Coiled-coil domain-containing protein 141 (Ccdc141) in Rattus norvegicus

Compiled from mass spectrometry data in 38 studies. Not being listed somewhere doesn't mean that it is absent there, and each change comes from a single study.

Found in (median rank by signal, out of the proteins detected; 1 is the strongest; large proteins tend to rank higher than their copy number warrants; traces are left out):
right atrium: no. 440 of 5700 (1 study)
left atrium: no. 440 of 5600 (1 study)
right ventricle: no. 550 of 5300 (1 study)
heart left ventricle: no. 440 of 3300 (4 studies, 120 to 1100)
left ventricle: no. 610 of 5400 (1 study)
primitive heart tube: no. 720 of 7100 (1 study)
heart: no. 600 of 4100 (10 studies, middle half 370 to 760)
cardiomyocytes: no. 1200 of 4000 (3 studies, 380 to 2000)
atrial cardiomyocytes: no. 1600 of 4400 (1 study)
cardiomyocyte-neuron co-culture: no. 1200 of 2500 (1 study)
kidney: no. 2400 of 7600 (2 studies)
spinal cord: no. 2300 of 6200 (3 studies, 2200 to 3200)
lateral septum: no. 2000 of 3800 (1 study)
lung: no. 3100 of 7600 (2 studies, 2900 to 3300)
kidney tubules: no. 3200 of 5900 (1 study)
neurointermediate lobe of pituitary: no. 3700 of 7400 (2 studies, 3100 to 4300)
hippocampus: no. 4000 of 8000 (3 studies, 3800 to 5400)
frontal cortex: no. 3900 of 6700 (1 study)
glomerulus: no. 4200 of 6200 (1 study)
bone marrow mesenchymal stromal cells: no. 5100 of 7300 (1 study)

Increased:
3 days of differentiation vs undifferentiated myoblasts — membrane-enriched fraction of rat L6 myoblast cell line differentiated into myotubes — 1.5-fold (n=3)
7-day myotubes vs undifferentiated myoblasts — membrane-enriched fraction of rat L6 myoblast cell line differentiated into myotubes — 1.7-fold (n=3)

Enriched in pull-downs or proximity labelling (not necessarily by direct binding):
Cypher-BioID2 pull-down vs BioID2 alone — streptavidin pull-downs of biotinylated proteins from neonatal rat ventricular cardiomyocytes expressing BioID2 — quantified only in Cypher-BioID2 (n=3)

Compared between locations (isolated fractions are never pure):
cardiac fibroblasts vs cardiomyocytes — Rattus norvegicus — quantified only in cardiomyocytes (n=3)